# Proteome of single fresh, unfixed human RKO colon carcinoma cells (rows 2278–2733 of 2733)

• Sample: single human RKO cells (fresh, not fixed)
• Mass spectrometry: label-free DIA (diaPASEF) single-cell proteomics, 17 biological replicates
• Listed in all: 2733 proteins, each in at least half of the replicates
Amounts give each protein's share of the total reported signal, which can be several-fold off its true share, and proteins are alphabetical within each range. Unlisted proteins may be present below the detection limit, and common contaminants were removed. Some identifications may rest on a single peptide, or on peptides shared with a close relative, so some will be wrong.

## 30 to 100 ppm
• AAR2 Protein AAR2 homolog [Q9Y312]
• AATF Protein AATF [Q9NY61]
• ABCD3 ATP-binding cassette sub-family D member 3 [P28288]
• ABHD11 sn-1-specific diacylglycerol lipase ABHD11 [Q8NFV4]
• ABHD14B Putative protein-lysine deacylase ABHD14B [Q96IU4]
• ACAA1 3-ketoacyl-CoA thiolase, peroxisomal [P09110]
• ACAA2 3-ketoacyl-CoA thiolase, mitochondrial [P42765]
• ACADVL Very long-chain specific acyl-CoA dehydrogenase, mitochondrial [P49748]
• ACOT9 Acyl-coenzyme A thioesterase 9, mitochondrial [Q9Y305]
• ACOX1 Peroxisomal acyl-coenzyme A oxidase 1 [Q15067]
• ADK Adenosine kinase [P55263]
• AFG2B ATPase family gene 2 protein homolog B [Q9BVQ7]
• AGL Glycogen debranching enzyme [P35573]
• AIF1L Allograft inflammatory factor 1-like [Q9BQI0]
• ALDH3A2 Aldehyde dehydrogenase family 3 member A2 [P51648]
• ANAPC7 Anaphase-promoting complex subunit 7 [Q9UJX3]
• ANKHD1 Ankyrin repeat and KH domain-containing protein 1 [Q8IWZ3]
• ARFGAP1 ADP-ribosylation factor GTPase-activating protein 1 [Q8N6T3]
• ARFGEF1 Brefeldin A-inhibited guanine nucleotide-exchange protein 1 [Q9Y6D6]
• ARL3 ADP-ribosylation factor-like protein 3 [P36405]
• ARMC8 Armadillo repeat-containing protein 8 [Q8IUR7]
• ARPP19 cAMP-regulated phosphoprotein 19 [P56211]
• ARRDC1 Arrestin domain-containing protein 1 [Q8N5I2]
• ASB1 Ankyrin repeat and SOCS box protein 1 [Q9Y576]
• ASL Argininosuccinate lyase [P04424]
• ATL2 Atlastin-2 [Q8NHH9]
• ATL3 Atlastin-3 [Q6DD88]
• ATP5MC1/ATP5MC3/ATP5MC2 ATP synthase F(0) complex subunit C1, mitochondrial [P05496]
• AURKB Aurora kinase B [Q96GD4]
• AXL Tyrosine-protein kinase receptor UFO [P30530]
• BAG3 BAG family molecular chaperone regulator 3 [O95817]
• BAG5 BAG family molecular chaperone regulator 5 [Q9UL15]
• BAIAP2 BAR/IMD domain-containing adapter protein 2 [Q9UQB8]
• BAZ1A Bromodomain adjacent to zinc finger domain protein 1A [Q9NRL2]
• BCAS2 Pre-mRNA-splicing factor SPF27 [O75934]
• BIN1 Myc box-dependent-interacting protein 1 [O00499]
• BIRC6 Dual E2 ubiquitin-conjugating enzyme/E3 ubiquitin-protein ligase BIRC6 [Q9NR09]
• BMS1 Ribosome biogenesis protein BMS1 homolog [Q14692]
• BPNT1 3'(2'),5'-bisphosphate nucleotidase 1 [O95861]
• BRAT1 Integrator complex assembly factor BRAT1 [Q6PJG6]
• BTAF1 TATA-binding protein-associated factor 172 [O14981]
• C1orf122 Uncharacterized protein C1orf122 [Q6ZSJ8]
• C9orf78 Splicing factor C9orf78 [Q9NZ63]
• CAMK1 Calcium/calmodulin-dependent protein kinase type 1 [Q14012]
• CARHSP1 Calcium-regulated heat-stable protein 1 [Q9Y2V2]
• CCDC25 Coiled-coil domain-containing protein 25 [Q86WR0]
• CCDC47 PAT complex subunit CCDC47 [Q96A33]
• CCDC93 Coiled-coil domain-containing protein 93 [Q567U6]
• CCNH Cyclin-H [P51946]
• CDC23 Cell division cycle protein 23 homolog [Q9UJX2]
• CDCA8 Borealin [Q53HL2]
• CDK17 Cyclin-dependent kinase 17 [Q00537]
• CDK4 Cyclin-dependent kinase 4 [P11802]
• CDK5RAP3 CDK5 regulatory subunit-associated protein 3 [Q96JB5]
• CDKN2AIPNL CDKN2AIP N-terminal-like protein [Q96HQ2]
• CENPF Centromere protein F [P49454]
• CERT1 Ceramide transfer protein [Q9Y5P4]
• CETN2 Centrin-2 [P41208]
• CGAS Cyclic GMP-AMP synthase [Q8N884]
• CHAF1A Chromatin assembly factor 1 subunit A [Q13111]
• CHAF1B Chromatin assembly factor 1 subunit B [Q13112]
• CHEK1 Serine/threonine-protein kinase Chk1 [O14757]
• CHUK Inhibitor of nuclear factor kappa-B kinase subunit alpha [O15111]
• CIZ1 Cip1-interacting zinc finger protein [Q9ULV3]
• CKAP2 Cytoskeleton-associated protein 2 [Q8WWK9]
• CLASP1 CLIP-associating protein 1 [Q7Z460]
• CLPTM1 Putative lipid scramblase CLPTM1 [O96005]
• CMTR1 Cap-specific mRNA (nucleoside-2'-O-)-methyltransferase 1 [Q8N1G2]
• CNOT11 CCR4-NOT transcription complex subunit 11 [Q9UKZ1]
• CNOT7 CCR4-NOT transcription complex subunit 7 [Q9UIV1]
• COMMD10 COMM domain-containing protein 10 [Q9Y6G5]
• COMMD2 COMM domain-containing protein 2 [Q86X83]
• COMMD9 COMM domain-containing protein 9 [Q9P000]
• COPS7B COP9 signalosome complex subunit 7b [Q9H9Q2]
• CORO1A Coronin-1A [P31146]
• COX17 Cytochrome c oxidase copper chaperone [Q14061]
• COX7A2L Cytochrome c oxidase subunit 7A2-like, mitochondrial [O14548]
• CTDP1 RNA polymerase II subunit A C-terminal domain phosphatase [Q9Y5B0]
• CTNNAL1 Alpha-catulin [Q9UBT7]
• CYTH3/CYTH1/CYTH2 Cytohesin-3 [O43739]
• DARS2 Aspartate--tRNA ligase, mitochondrial [Q6PI48]
• DBR1 Lariat debranching enzyme [Q9UK59]
• DDX41 Probable ATP-dependent RNA helicase DDX41 [Q9UJV9]
• DDX51 ATP-dependent RNA helicase DDX51 [Q8N8A6]
• DDX52 Probable ATP-dependent RNA helicase DDX52 [Q9Y2R4]
• DENND10 DENN domain-containing protein 10 [Q8TCE6]
• DGKA Diacylglycerol kinase alpha [P23743]
• DHX29 ATP-dependent RNA helicase DHX29 [Q7Z478]
• DHX37 Probable ATP-dependent RNA helicase DHX37 [Q8IY37]
• DIDO1 Death-inducer obliterator 1 [Q9BTC0]
• DLAT Dihydrolipoyllysine-residue acetyltransferase component of pyruvate dehydrogenase complex, mitochondrial [P10515]
• DMBT1 Scavenger receptor cysteine-rich domain-containing protein DMBT1 [Q9UGM3]
• DNAJC17 DnaJ homolog subfamily C member 17 [Q9NVM6]
• DNAJC19 Mitochondrial import inner membrane translocase subunit TIM14 [Q96DA6]
• DSG2 Desmoglein-2 [Q14126]
• DVL2 Segment polarity protein dishevelled homolog DVL-2 [O14641]
• ECT2 Protein ECT2 [Q9H8V3]
• EIF1B Eukaryotic translation initiation factor 1b [O60739]
• ELOVL1 Very long chain fatty acid elongase 1 [Q9BW60]
• EML3 Echinoderm microtubule-associated protein-like 3 [Q32P44]
• EPB41 Protein 4.1 [P11171]
• ERLIN2 Erlin-2 [O94905]
• ESF1 ESF1 homolog [Q9H501]
• EXOC5 Exocyst complex component 5 [O00471]
• EXOC8 Exocyst complex component 8 [Q8IYI6]
• FAH Fumarylacetoacetase [P16930]
• FAHD1 Oxaloacetate tautomerase FAHD1, mitochondrial [Q6P587]
• FAHD2A Oxaloacetate tautomerase FAHD2A, mitochondrial [Q96GK7]
• FBXO7 F-box only protein 7 [Q9Y3I1]
• FLAD1 FAD synthase [Q8NFF5]
• FXR1 RNA-binding protein FXR1 [P51114]
• GALE UDP-glucose 4-epimerase [Q14376]
• GALK1 Galactokinase [P51570]
• GATAD2A Transcriptional repressor p66-alpha [Q86YP4]
• GATAD2B Transcriptional repressor p66-beta [Q8WXI9]
• GBA1 Lysosomal acid glucosylceramidase [P04062]
• GCAT 2-amino-3-ketobutyrate coenzyme A ligase, mitochondrial [O75600]
• GCLM Glutamate--cysteine ligase regulatory subunit [P48507]
• GIPC1 PDZ domain-containing protein GIPC1 [O14908]
• GMPPA Mannose-1-phosphate guanylyltransferase regulatory subunit alpha [Q96IJ6]
• GPN1 GPN-loop GTPase 1 [Q9HCN4]
• GSDMD Gasdermin-D [P57764]
• GSK3B Glycogen synthase kinase-3 beta [P49841]
• GTF2H2/GTF2H2C General transcription factor IIH subunit 2 [Q13888]
• GYG1 Glycogenin-1 [P46976]
• HACD3 Very-long-chain (3R)-3-hydroxyacyl-CoA dehydratase 3 [Q9P035]
• HAGH Hydroxyacylglutathione hydrolase, mitochondrial [Q16775]
• HAUS5 HAUS augmin-like complex subunit 5 [O94927]
• HDDC2 5'-deoxynucleotidase HDDC2 [Q7Z4H3]
• HECTD1 E3 ubiquitin-protein ligase HECTD1 [Q9ULT8]
• HGS Hepatocyte growth factor-regulated tyrosine kinase substrate [O14964]
• HID1 Protein HID1 [Q8IV36]
• HNRNPLL Heterogeneous nuclear ribonucleoprotein L-like [Q8WVV9]
• HSF1 Heat shock factor protein 1 [Q00613]
• HSPA12A Heat shock 70 kDa protein 12A [O43301]
• HTT Huntingtin [P42858]
• IDI1 Isopentenyl-diphosphate Delta-isomerase 1 [Q13907]
• IGBP1 Immunoglobulin-binding protein 1 [P78318]
• IMP3 U3 small nucleolar ribonucleoprotein protein IMP3 [Q9NV31]
• INTS13 Integrator complex subunit 13 [Q9NVM9]
• IPO7 Importin-7 [O95373]
• ISG20 Interferon-stimulated gene 20 kDa protein [Q96AZ6]
• ITCH E3 ubiquitin-protein ligase Itchy homolog [Q96J02]
• ITPKA Inositol-trisphosphate 3-kinase A [P23677]
• KDELR2 ER lumen protein-retaining receptor 2 [P33947]
• KDM2A Lysine-specific demethylase 2A [Q9Y2K7]
• KDM3B Lysine-specific demethylase 3B [Q7LBC6]
• KIF22 Kinesin-like protein KIF22 [Q14807]
• KIF23 Kinesin-like protein KIF23 [Q02241]
• KIF3A Kinesin-like protein KIF3A [Q9Y496]
• KIFC1 Kinesin-like protein KIFC1 [Q9BW19]
• KLC3 Kinesin light chain 3 [Q6P597]
• KPNA4 Importin subunit alpha-3 [O00629]
• KTI12 Protein KTI12 homolog [Q96EK9]
• L2HGDH L-2-hydroxyglutarate dehydrogenase, mitochondrial [Q9H9P8]
• LACTB2 Endoribonuclease LACTB2 [Q53H82]
• LAGE3 EKC/KEOPS complex subunit LAGE3 [Q14657]
• LAMTOR5 Ragulator complex protein LAMTOR5 [O43504]
• LIG3 DNA ligase 3 [P49916]
• LLPH Protein LLP homolog [Q9BRT6]
• LNPEP Leucyl-cystinyl aminopeptidase [Q9UIQ6]
• LPCAT1 Lysophosphatidylcholine acyltransferase 1 [Q8NF37]
• LRRFIP1 Leucine-rich repeat flightless-interacting protein 1 [Q32MZ4]
• LRWD1 Leucine-rich repeat and WD repeat-containing protein 1 [Q9UFC0]
• LSM7 U6 snRNA-associated Sm-like protein LSm7 [Q9UK45]
• LTV1 Protein LTV1 homolog [Q96GA3]
• LYN Tyrosine-protein kinase Lyn [P07948]
• MAP1S Microtubule-associated protein 1S [Q66K74]
• MAPK8 Mitogen-activated protein kinase 8 [P45983]
• MDC1 Mediator of DNA damage checkpoint protein 1 [Q14676]
• MDN1 Midasin [Q9NU22]
• MED1 Mediator of RNA polymerase II transcription subunit 1 [Q15648]
• MED30 Mediator of RNA polymerase II transcription subunit 30 [Q96HR3]
• METTL13 eEF1A lysine and N-terminal methyltransferase [Q8N6R0]
• MFAP1 Microfibrillar-associated protein 1 [P55081]
• MGST1 Microsomal glutathione S-transferase 1 [P10620]
• MMS19 MMS19 nucleotide excision repair protein homolog [Q96T76]
• MORF4L1 Mortality factor 4-like protein 1 [Q9UBU8]
• MPDU1 Mannose-P-dolichol utilization defect 1 protein [O75352]
• MRE11 Double-strand break repair protein MRE11 [P49959]
• MRI1 Methylthioribose-1-phosphate isomerase [Q9BV20]
• MRPL15 Large ribosomal subunit protein uL15m [Q9P015]
• MRPL19 Large ribosomal subunit protein bL19m [P49406]
• MRPL21 Large ribosomal subunit protein bL21m [Q7Z2W9]
• MRPL28 Large ribosomal subunit protein bL28m [Q13084]
• MRPL37 Large ribosomal subunit protein mL37 [Q9BZE1]
• MRPL45 Large ribosomal subunit protein mL45 [Q9BRJ2]
• MRPL49 Large ribosomal subunit protein mL49 [Q13405]
• MRPS27 Small ribosomal subunit protein mS27 [Q92552]
• MSI1 RNA-binding protein Musashi homolog 1 [O43347]
• MTOR Serine/threonine-protein kinase mTOR [P42345]
• MX1 Interferon-induced GTP-binding protein Mx1 [P20591]
• MYO1C Unconventional myosin-Ic [O00159]
• MYO1E Unconventional myosin-Ie [Q12965]
• MYO9B Unconventional myosin-IXb [Q13459]
• NAPG Gamma-soluble NSF attachment protein [Q99747]
• NAPRT Nicotinate phosphoribosyltransferase [Q6XQN6]
• NCAPG Condensin complex subunit 3 [Q9BPX3]
• NCAPH Condensin complex subunit 2 [Q15003]
• NDE1 Nuclear distribution protein nudE homolog 1 [Q9NXR1]
• NDUFA10 NADH dehydrogenase [ubiquinone] 1 alpha subcomplex subunit 10, mitochondrial [O95299]
• NDUFB1 NADH dehydrogenase [ubiquinone] 1 beta subcomplex subunit 1 [O75438]
• NDUFS2 NADH dehydrogenase [ubiquinone] iron-sulfur protein 2, mitochondrial [O75306]
• NDUFS4 NADH dehydrogenase [ubiquinone] iron-sulfur protein 4, mitochondrial [O43181]
• NEDD4 E3 ubiquitin-protein ligase NEDD4 [P46934]
• NEDD4L E3 ubiquitin-protein ligase NEDD4-like [Q96PU5]
• NFATC2IP NFATC2-interacting protein [Q8NCF5]
• NGDN Neuroguidin [Q8NEJ9]
• NMT2 Glycylpeptide N-tetradecanoyltransferase 2 [O60551]
• NOL10 Nucleolar protein 10 [Q9BSC4]
• NOL7 U3 small nucleolar RNA-associated protein NOL7 [Q9UMY1]
• NOL9 Polynucleotide 5'-hydroxyl-kinase NOL9 [Q5SY16]
• NOP53 Ribosome biogenesis protein NOP53 [Q9NZM5]
• NOP9 Nucleolar protein 9 [Q86U38]
• NUCB2 Nucleobindin-2 [P80303]
• NUDT16 U8 snoRNA-decapping enzyme [Q96DE0]
• NUFIP2 FMR1-interacting protein NUFIP2 [Q7Z417]
• NUP155 Nuclear pore complex protein Nup155 [O75694]
• OARD1 ADP-ribose glycohydrolase OARD1 [Q9Y530]
• OCIAD2 OCIA domain-containing protein 2 [Q56VL3]
• ORC3 Origin recognition complex subunit 3 [Q9UBD5]
• OSBPL11 Oxysterol-binding protein-related protein 11 [Q9BXB4]
• OSBPL9 Oxysterol-binding protein-related protein 9 [Q96SU4]
• OSTF1 Osteoclast-stimulating factor 1 [Q92882]
• PACS1 Phosphofurin acidic cluster sorting protein 1 [Q6VY07]
• PARP4 Protein mono-ADP-ribosyltransferase PARP4 [Q9UKK3]
• PARVA Alpha-parvin [Q9NVD7]
• PARVB Beta-parvin [Q9HBI1]
• PATL1 Protein PAT1 homolog 1 [Q86TB9]
• PCID2 PCI domain-containing protein 2 [Q5JVF3]
• PCYOX1 Prenylcysteine oxidase 1 [Q9UHG3]
• PDCD2L Programmed cell death protein 2-like [Q9BRP1]
• PGP Glycerol-3-phosphate phosphatase [A6NDG6]
• PHC2 Polyhomeotic-like protein 2 [Q8IXK0]
• PHF8 Histone lysine demethylase PHF8 [Q9UPP1]
• PHIP PH-interacting protein [Q8WWQ0]
• PI4K2A Phosphatidylinositol 4-kinase type 2-alpha [Q9BTU6]
• PIH1D1 PIH1 domain-containing protein 1 [Q9NWS0]
• PIK3R1 Phosphatidylinositol 3-kinase regulatory subunit alpha [P27986]
• PIK3R4 Phosphoinositide 3-kinase regulatory subunit 4 [Q99570]
• PIN4 Peptidyl-prolyl cis-trans isomerase NIMA-interacting 4 [Q9Y237]
• PITRM1 Presequence protease, mitochondrial [Q5JRX3]
• PKN1 Serine/threonine-protein kinase N1 [Q16512]
• PKP3 Plakophilin-3 [Q9Y446]
• PML Protein PML [P29590]
• POLDIP2 Polymerase delta-interacting protein 2 [Q9Y2S7]
• POLDIP3 Polymerase delta-interacting protein 3 [Q9BY77]
• POLR1A DNA-directed RNA polymerase I subunit RPA1 [O95602]
• POLR1B DNA-directed RNA polymerase I subunit RPA2 [Q9H9Y6]
• POLR3A DNA-directed RNA polymerase III subunit RPC1 [O14802]
• POLR3C DNA-directed RNA polymerase III subunit RPC3 [Q9BUI4]
• PON2 Serum paraoxonase/arylesterase 2 [Q15165]
• POP4 Ribonuclease P protein subunit p29 [O95707]
• PPIP5K2 Inositol hexakisphosphate and diphosphoinositol-pentakisphosphate kinase 2 [O43314]
• PPP1CB Serine/threonine-protein phosphatase PP1-beta catalytic subunit [P62140]
• PPP1R18 Phostensin [Q6NYC8]
• PPP1R8 Nuclear inhibitor of protein phosphatase 1 [Q12972]
• PPP2R1B Serine/threonine-protein phosphatase 2A 65 kDa regulatory subunit A beta isoform [P30154]
• PPP4R1 Serine/threonine-protein phosphatase 4 regulatory subunit 1 [Q8TF05]
• PPP5C Serine/threonine-protein phosphatase 5 [P53041]
• PPP6R3 Serine/threonine-protein phosphatase 6 regulatory subunit 3 [Q5H9R7]
• PREP Prolyl endopeptidase [P48147]
• PRKAR1B cAMP-dependent protein kinase type I-beta regulatory subunit [P31321]
• PRKCI Protein kinase C iota type [P41743]
• PRRC2C Protein PRRC2C [Q9Y520]
• PTCD3 Small ribosomal subunit protein mS39 [Q96EY7]
• PTMS Parathymosin [P20962]
• PUS7L Pseudouridylate synthase PUS7L [Q9H0K6]
• PYGL Glycogen phosphorylase, liver form [P06737]
• RAB3IP Rab-3A-interacting protein [Q96QF0]
• RABGAP1 Rab GTPase-activating protein 1 [Q9Y3P9]
• RAD21 Double-strand-break repair protein rad21 homolog [O60216]
• RAD50 DNA repair protein RAD50 [Q92878]
• RBM34 RNA-binding protein 34 [P42696]
• RBM42 RNA-binding protein 42 [Q9BTD8]
• RBM7 RNA-binding protein 7 [Q9Y580]
• RBMXL1 RNA binding motif protein, X-linked-like-1 [Q96E39]
• RCOR1 REST corepressor 1 [Q9UKL0]
• RDH11 Retinol dehydrogenase 11 [Q8TC12]
• REPS1 RalBP1-associated Eps domain-containing protein 1 [Q96D71]
• RER1 Protein RER1 [O15258]
• RFK Riboflavin kinase [Q969G6]
• RIPK1 Receptor-interacting serine/threonine-protein kinase 1 [Q13546]
• RIPK2 Receptor-interacting serine/threonine-protein kinase 2 [O43353]
• RLIG1 RNA ligase 1 [Q8N999]
• RMDN3 Regulator of microtubule dynamics protein 3 [Q96TC7]
• RNF2 E3 ubiquitin-protein ligase RING2 [Q99496]
• RO60 RNA-binding protein RO60 [P10155]
• RPA2 Replication protein A 32 kDa subunit [P15927]
• RPAP3 RNA polymerase II-associated protein 3 [Q9H6T3]
• RPE Ribulose-phosphate 3-epimerase [Q96AT9]
• RPP25 Ribonuclease P protein subunit p25 [Q9BUL9]
• RPP40 Ribonuclease P protein subunit p40 [O75818]
• RPS19BP1 Active regulator of SIRT1 [Q86WX3]
• RPS6KA4 Ribosomal protein S6 kinase alpha-4 [O75676]
• RRP12 RRP12-like protein [Q5JTH9]
• RSL24D1 Probable ribosome biogenesis protein RLP24 [Q9UHA3]
• RTKN Rhotekin [Q9BST9]
• SATB1 DNA-binding protein SATB1 [Q01826]
• SCAF8 SR-related and CTD-associated factor 8 [Q9UPN6]
• SCAMP1 Secretory carrier-associated membrane protein 1 [O15126]
• SCAMP3 Secretory carrier-associated membrane protein 3 [O14828]
• SCYL2 SCY1-like protein 2 [Q6P3W7]
• SEC24A Protein transport protein Sec24A [O95486]
• SEH1L Nucleoporin SEH1 [Q96EE3]
• SENP3 Sentrin-specific protease 3 [Q9H4L4]
• SEPHS1 Selenide, water dikinase 1 [P49903]
• SEPTIN3 Neuronal-specific septin-3 [Q9UH03]
• SERPINB2 Plasminogen activator inhibitor 2 [P05120]
• SERPINB6 Serpin B6 [P35237]
• SH3BP1 SH3 domain-binding protein 1 [Q9Y3L3]
• SH3GLB1 Endophilin-B1 [Q9Y371]
• SHOC2 Leucine-rich repeat protein SHOC-2 [Q9UQ13]
• SLC16A1 Monocarboxylate transporter 1 [P53985]
• SLC25A12 Electrogenic aspartate/glutamate antiporter SLC25A12, mitochondrial [O75746]
• SLC27A4 Long-chain fatty acid transport protein 4 [Q6P1M0]
• SLC4A7 Sodium bicarbonate cotransporter 3 [Q9Y6M7]
• SLTM SAFB-like transcription modulator [Q9NWH9]
• SLX9 Ribosome biogenesis protein SLX9 homolog [Q9NSI2]
• SMARCC2 SWI/SNF complex subunit SMARCC2 [Q8TAQ2]
• SMYD3 Histone-lysine N-methyltransferase SMYD3 [Q9H7B4]
• SNX24 Sorting nexin-24 [Q9Y343]
• SOD2 Superoxide dismutase [Mn], mitochondrial [P04179]
• SPATS2L SPATS2-like protein [Q9NUQ6]
• STAT3 Signal transducer and activator of transcription 3 [P40763]
• STAT6 Signal transducer and activator of transcription 6 [P42226]
• STIM1 Stromal interaction molecule 1 [Q13586]
• STK38L Serine/threonine-protein kinase 38-like [Q9Y2H1]
• STXBP3 Syntaxin-binding protein 3 [O00186]
• SUCLG1 Succinate--CoA ligase [ADP/GDP-forming] subunit alpha, mitochondrial [P53597]
• SUGP2 SURP and G-patch domain-containing protein 2 [Q8IX01]
• SUPV3L1 ATP-dependent RNA helicase SUPV3L1, mitochondrial [Q8IYB8]
• SUZ12 Polycomb protein SUZ12 [Q15022]
• SYMPK Symplekin [Q92797]
• TAF9B Transcription initiation factor TFIID subunit 9B [Q9HBM6]
• TBRG4 FAST kinase domain-containing protein 4 [Q969Z0]
• TFIP11 Tuftelin-interacting protein 11 [Q9UBB9]
• THOC1 THO complex subunit 1 [Q96FV9]
• THOC2 THO complex subunit 2 [Q8NI27]
• THUMPD1 THUMP domain-containing protein 1 [Q9NXG2]
• TIMELESS Protein timeless homolog [Q9UNS1]
• TIMM21 Mitochondrial import inner membrane translocase subunit Tim21 [Q9BVV7]
• TIMM23 Mitochondrial import inner membrane translocase subunit Tim23 [O14925]
• TIMM44 Mitochondrial import inner membrane translocase subunit TIM44 [O43615]
• TMEM14C Transmembrane protein 14C [Q9P0S9]
• TMEM165 Putative divalent cation/proton antiporter TMEM165 [Q9HC07]
• TNIP1 TNFAIP3-interacting protein 1 [Q15025]
• TNPO3 Transportin-3 [Q9Y5L0]
• TOR1AIP1 Torsin-1A-interacting protein 1 [Q5JTV8]
• TPP1 Tripeptidyl-peptidase 1 [O14773]
• TPP2 Tripeptidyl-peptidase 2 [P29144]
• TRMT1L tRNA (guanine(27)-N(2))-dimethyltransferase [Q7Z2T5]
• TRMT5 tRNA (guanine(37)-N(1))-methyltransferase [Q32P41]
• TSR3 18S rRNA aminocarboxypropyltransferase [Q9UJK0]
• TTI1 TELO2-interacting protein 1 homolog [O43156]
• TYW3 tRNA wybutosine-synthesizing protein 3 homolog [Q6IPR3]
• UBE2C Ubiquitin-conjugating enzyme E2 C [O00762]
• UBE2G1 Ubiquitin-conjugating enzyme E2 G1 [P62253]
• UBE3C Ubiquitin-protein ligase E3C [Q15386]
• UBXN4 UBX domain-containing protein 4 [Q92575]
• UGGT1 UDP-glucose:glycoprotein glucosyltransferase 1 [Q9NYU2]
• UNC119B Protein unc-119 homolog B [A6NIH7]
• USO1 General vesicular transport factor p115 [O60763]
• USP15 Ubiquitin carboxyl-terminal hydrolase 15 [Q9Y4E8]
• USP8 Ubiquitin carboxyl-terminal hydrolase 8 [P40818]
• UTP14A U3 small nucleolar RNA-associated protein 14 homolog A [Q9BVJ6]
• UTP6 U3 small nucleolar RNA-associated protein 6 homolog [Q9NYH9]
• VAMP3 Vesicle-associated membrane protein 3 [Q15836]
• VCPIP1 Deubiquitinating protein VCPIP1 [Q96JH7]
• VPS11 Vacuolar protein sorting-associated protein 11 homolog [Q9H270]
• VPS18 Vacuolar protein sorting-associated protein 18 homolog [Q9P253]
• VPS33A Vacuolar protein sorting-associated protein 33A [Q96AX1]
• VPS45 Vacuolar protein sorting-associated protein 45 [Q9NRW7]
• WASHC4 WASH complex subunit 4 [Q2M389]
• WDR37 WD repeat-containing protein 37 [Q9Y2I8]
• WDR43 WD repeat-containing protein 43 [Q15061]
• WDR75 WD repeat-containing protein 75 [Q8IWA0]
• WNK1 Serine/threonine-protein kinase WNK1 [Q9H4A3]
• WRNIP1 ATPase WRNIP1 [Q96S55]
• WTAP Pre-mRNA-splicing regulator WTAP [Q15007]
• XPOT Exportin-T [O43592]
• XRCC1 DNA repair protein XRCC1 [P18887]
• ZC3H7B Zinc finger CCCH domain-containing protein 7B [Q9UGR2]
• ZFR Zinc finger RNA-binding protein [Q96KR1]
• ZNF638 Zinc finger protein 638 [Q14966]

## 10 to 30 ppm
• ACTR1B Beta-centractin [P42025]
• ACYP1 Acylphosphatase-1 [P07311]
• ARHGEF10 Rho guanine nucleotide exchange factor 10 [O15013]
• ATG3 Ubiquitin-like-conjugating enzyme ATG3 [Q9NT62]
• B2M Beta-2-microglobulin [P61769]
• BPIFA1 BPI fold-containing family A member 1 [Q9NP55]
• C12orf57 Protein C10 [Q99622]
• CAMK2G Calcium/calmodulin-dependent protein kinase type II subunit gamma [Q13555]
• CDAN1 Codanin-1 [Q8IWY9]
• CDK12 Cyclin-dependent kinase 12 [Q9NYV4]
• CHMP7 Charged multivesicular body protein 7 [Q8WUX9]
• CNOT2 CCR4-NOT transcription complex subunit 2 [Q9NZN8]
• COIL Coilin [P38432]
• DMAP1 DNA methyltransferase 1-associated protein 1 [Q9NPF5]
• ELMO2 Engulfment and cell motility protein 2 [Q96JJ3]
• ERCC6L DNA excision repair protein ERCC-6-like [Q2NKX8]
• FIG4 Polyphosphoinositide phosphatase [Q92562]
• GSN Gelsolin [P06396]
• GTF2H3 General transcription factor IIH subunit 3 [Q13889]
• HABP4 Intracellular hyaluronan-binding protein 4 [Q5JVS0]
• HERC2 E3 ubiquitin-protein ligase HERC2 [O95714]
• HNRNPH2 Heterogeneous nuclear ribonucleoprotein H2 [P55795]
• ITPR3 Inositol 1,4,5-trisphosphate-gated calcium channel ITPR3 [Q14573]
• KCMF1 E3 ubiquitin-protein ligase KCMF1 [Q9P0J7]
• MAPKAPK2 MAP kinase-activated protein kinase 2 [P49137]
• MED27 Mediator of RNA polymerase II transcription subunit 27 [Q6P2C8]
• METTL5 rRNA N(6)-adenosine-methyltransferase METTL5 [Q9NRN9]
• MMUT Methylmalonyl-CoA mutase, mitochondrial [P22033]
• MPHOSPH10 U3 small nucleolar ribonucleoprotein protein MPP10 [O00566]
• MRPL14 Large ribosomal subunit protein uL14m [Q6P1L8]
• MRPL4 Large ribosomal subunit protein uL4m [Q9BYD3]
• MRPL47 Large ribosomal subunit protein uL29m [Q9HD33]
• MRPL9 Large ribosomal subunit protein bL9m [Q9BYD2]
• NAE1 NEDD8-activating enzyme E1 regulatory subunit [Q13564]
• NDUFB9 NADH dehydrogenase [ubiquinone] 1 beta subcomplex subunit 9 [Q9Y6M9]
• NEPRO Nucleolus and neural progenitor protein [Q6NW34]
• NFYB Nuclear transcription factor Y subunit beta [P25208]
• NFYC Nuclear transcription factor Y subunit gamma [Q13952]
• NKIRAS1 NF-kappa-B inhibitor-interacting Ras-like protein 1 [Q9NYS0]
• NRBP1 Nuclear receptor-binding protein [Q9UHY1]
• NUP153 Nuclear pore complex protein Nup153 [P49790]
• NUP35 Nucleoporin NUP35 [Q8NFH5]
• NUP58 Nucleoporin p58/p45 [Q9BVL2]
• PARP14 Protein mono-ADP-ribosyltransferase PARP14 [Q460N5]
• PARP2 Poly [ADP-ribose] polymerase 2 [Q9UGN5]
• PRAME Melanoma antigen preferentially expressed in tumors [P78395]
• PRPF38A Pre-mRNA-splicing factor 38A [Q8NAV1]
• RIMOC1 RAB7A-interacting MON1-CCZ1 complex subunit 1 [A6NDU8]
• RMC1 Regulator of MON1-CCZ1 complex [Q96DM3]
• RRP8 Ribosomal RNA-processing protein 8 [O43159]
• RSF1 Remodeling and spacing factor 1 [Q96T23]
• SAFB Scaffold attachment factor B1 [Q15424]
• SLC12A2 Solute carrier family 12 member 2 [P55011]
• SNIP1 Smad nuclear-interacting protein 1 [Q8TAD8]
• SSNA1 Microtubule nucleation factor SSNA1 [O43805]
• STEEP1 STING ER exit protein [Q9H5V9]
• STX12 Syntaxin-12 [Q86Y82]
• TBL1XR1 F-box-like/WD repeat-containing protein TBL1XR1 [Q9BZK7]
• TMED2 Transmembrane emp24 domain-containing protein 2 [Q15363]
• TOMM5 Mitochondrial import receptor subunit TOM5 homolog [Q8N4H5]
• TOR2A Torsin-2A [Q5JU69]
• TRAPPC4 Trafficking protein particle complex subunit 4 [Q9Y296]
• TRIM33 E3 ubiquitin-protein ligase TRIM33 [Q9UPN9]
• TRPT1 tRNA 2'-phosphotransferase 1 [Q86TN4]
• TXNDC9 Thioredoxin domain-containing protein 9 [O14530]
• UNG Uracil-DNA glycosylase [P13051]
• WAPL Wings apart-like protein homolog [Q7Z5K2]
• YJU2 Splicing factor YJU2 [Q9BW85]
• ZW10 Centromere/kinetochore protein zw10 homolog [O43264]

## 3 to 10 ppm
• GON7 EKC/KEOPS complex subunit GON7 [Q9BXV9]
• RILPL1 RILP-like protein 1 [Q5EBL4]